## Phosphosite changes in human U2OS osteosarcoma cells treated with SP600125

Human U2OS osteosarcoma cells, a standard cellular model of circadian rhythms, were treated with SP600125 or DMSO vehicle for two days, and their phosphopeptides were enriched and quantified. SP600125 is an anthrapyrazolone ATP-competitive inhibitor best known against JNK, but it hits many other kinases and lengthens circadian period in cultured cells.

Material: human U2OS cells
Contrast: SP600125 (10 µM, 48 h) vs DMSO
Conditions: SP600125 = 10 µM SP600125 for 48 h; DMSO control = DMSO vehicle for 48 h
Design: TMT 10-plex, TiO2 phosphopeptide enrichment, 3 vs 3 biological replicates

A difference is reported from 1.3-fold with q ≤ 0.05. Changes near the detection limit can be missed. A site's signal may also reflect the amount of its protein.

Of 970 phosphorylation sites tested, 37 were higher and 29 lower in “SP600125” than in “DMSO control”.

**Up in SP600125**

| gene | residue | protein id | name | fold |
| --- | --- | --- | --- | --- |
| TOP2A | T1244 | P11388 | DNA topoisomerase 2-alpha | 4.9× |
| LIG1 | S141 | P18858 | DNA ligase 1 | 3.8× |
| R4GN62 | S745 and/or S749 | R4GN62 |  | 3.7× |
| DKFZp586F0420 | S93 | Q9UG54 | Uncharacterized protein DKFZp586F0420 | 3.6× |
| TMEM45A | S271 | Q9NWC5 | Transmembrane protein 45A | 3× |
| SAFB2 | S207 | Q14151 | Scaffold attachment factor B2 | 2.9× |
| FAM169A | S635 | Q9Y6X4 | Soluble lamin-associated protein of 75 kDa | 2× |
| PKP2 | S151 and/or S154 | Q99959 | Truncated plakophilin-2 | 2× |
| FLNA | S1084 | P21333 | Filamin A | 2× |
| TP53BP1 | S1437 | Q12888 | TP53-binding protein 1 | 1.9× |
| FAM169A | S636 | Q9Y6X4 | Soluble lamin-associated protein of 75 kDa | 1.9× |
| TOP2A | S1247 | P11388 | DNA topoisomerase 2-alpha | 1.8× |
| J3KTK1 | S186 and/or S187 | J3KTK1 |  | 1.7× |
| MRC2 | S1457 | Q9UBG0 | Mannose receptor C-type 2 | 1.6× |
| NELFE | S115 | P18615 | Negative elongation factor complex member E | 1.6× |
| SRRM1 | S450 and/or S452 | Q8IYB3 | Serine/arginine repetitive matrix protein 1 | 1.5× |
| TRIM28 | S501 | Q13263 | Transcription intermediary factor 1-beta | 1.5× |
| SCAF11 | S830 and/or S832 | Q99590 | SR-related CTD associated factor 11 | 1.5× |
| TMPO | T74 | G5E972 | Thymopoietin | 1.5× |
| LMNA | S18 and/or S22 | P02545 | Prelamin-A/C | 1.5× |
| PALLD | S1116 and/or S1118 and/or S1121 | Q8WX93 | Palladin | 1.5× |
| TBC1D2B | S957 | Q9UPU7 | TBC1 domain family member 2B | 1.5× |
| F5H7V1 | S94 | F5H7V1 |  | 1.4× |
| DDB2 | S26 | Q92466 | Damage specific DNA binding protein 2 | 1.4× |
| HMGA2 | S102 | P52926 | High mobility group protein HMGI-C | 1.4× |
| SRRM2 | S908 and/or S912 and/or S913 | Q9UQ35 | Serine/arginine repetitive matrix protein 2 | 1.4× |
| PALLD | S893 | Q8WX93 | Palladin | 1.4× |
| SRRM2 | S970 and/or S972 and/or S973 | Q9UQ35 | Serine/arginine repetitive matrix protein 2 | 1.4× |
| DPF2 | S142 | Q92785 | Zinc finger protein ubi-d4 | 1.4× |
| HDGF | S132 and/or S133 | P51858 | Hepatoma-derived growth factor | 1.3× |
| NUCKS1 | S61 | Q9H1E3 | Nuclear ubiquitous casein and cyclin-dependent kinase substrate 1 | 1.3× |
| FOXK1 | S416 | P85037 | Forkhead box protein K1 | 1.3× |
| CDK2 | Y15 | P24941 | cyclin-dependent kinase | 1.3× |
| TOP2A | T1470 | P11388 | DNA topoisomerase 2-alpha | 1.3× |
| NUCKS1 | S58 | Q9H1E3 | Nuclear ubiquitous casein and cyclin-dependent kinase substrate 1 | 1.3× |
| TCOF1 | S1378 | Q13428 | Treacle protein | 1.3× |
| NOLC1 | T607 and/or T610 | Q14978 | Nucleolar and coiled-body phosphoprotein 1 | 1.3× |

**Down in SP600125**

| gene name | residue | accession | description | fold |
| --- | --- | --- | --- | --- |
| RFC1 | S69 and/or S71 | P35251 | Replication factor C subunit 1 | 3.6× |
| TIMELESS | S1173 | Q9UNS1 | Protein timeless homolog | 2.8× |
| LARP1 | S766 | Q6PKG0 | La-related protein 1 | 2.8× |
| SORT1 | S825 | Q99523 | Sortilin | 2.1× |
| AHNAK | S5762 | Q09666 | Neuroblast differentiation-associated protein AHNAK | 1.9× |
| NMT1 | S47 | P30419 | N-myristoyltransferase 1 | 1.8× |
| RBM15 | S680 | Q96T37 | RNA-binding protein 15 | 1.8× |
| WDHD1 | S383 | O75717 | WD repeat and HMG-box DNA-binding protein 1 | 1.7× |
| NHSL3 | S971 and/or S979 | Q9P206 | NHS-like protein 3 | 1.7× |
| DDA1 | S95 | Q9BW61 | DET1- and DDB1-associated protein 1 | 1.7× |
| AHNAK | S5749 | Q09666 | Neuroblast differentiation-associated protein AHNAK | 1.6× |
| HIRIP3 | S330 and/or S332 and/or S333 | Q9BW71 | HIRA-interacting protein 3 | 1.6× |
| MICALL1 | S484 and/or S486 | Q8N3F8 | MICAL like 1 | 1.5× |
| AHNAK | S5763 | Q09666 | Neuroblast differentiation-associated protein AHNAK | 1.5× |
| AHNAK | S5752 | Q09666 | Neuroblast differentiation-associated protein AHNAK | 1.5× |
| DBN1 | S141 | Q16643 | Drebrin | 1.5× |
| DTD1 | S197 and/or S204 | Q8TEA8 | D-aminoacyl-tRNA deacylase 1 | 1.5× |
| PPP1R21 | S101 | Q6ZMI0 | Protein phosphatase 1 regulatory subunit 21 | 1.4× |
| IRF2BPL | S657 | Q9H1B7 | Probable E3 ubiquitin-protein ligase IRF2BPL | 1.4× |
| ANXA2 | S127 | P07355 | Annexin A2 | 1.4× |
| LARP1 | S774 | Q6PKG0 | La-related protein 1 | 1.4× |
| LBR | T68 and/or S69 | Q14739 | Lamin B receptor | 1.4× |
| AHR | T343 and/or S346 and/or T355 | P35869 | Aryl hydrocarbon receptor | 1.4× |
| MAP1B | S1427 | P46821 | Microtubule-associated protein 1B | 1.4× |
| AHNAK | T218 | Q09666 | Neuroblast differentiation-associated protein AHNAK | 1.4× |
| AHNAK | S212 | Q09666 | Neuroblast differentiation-associated protein AHNAK | 1.3× |
| CLASP1 | S598 and/or S600 | Q7Z460 | Cytoplasmic linker associated protein 1 | 1.3× |
| SF3B2 | S303 | Q13435 | Splicing factor 3b subunit 2 | 1.3× |
| OSBPL10 | S64 | Q9BXB5 | Oxysterol-binding protein-related protein 10 | 1.3× |

Several DNA replication and repair proteins are among the changed sites. TOP2A T1244, LIG1 S141 and TP53BP1 S1437 are higher, while RFC1, TIMELESS S1173 and WDHD1 S383 are lower. The inhibitory CDK2 Y15 site rises modestly, and LARP1 S766, a site in an mTORC1 effector, falls. Site levels are not corrected for protein abundance, so cell-cycle shifts over two days of treatment may contribute.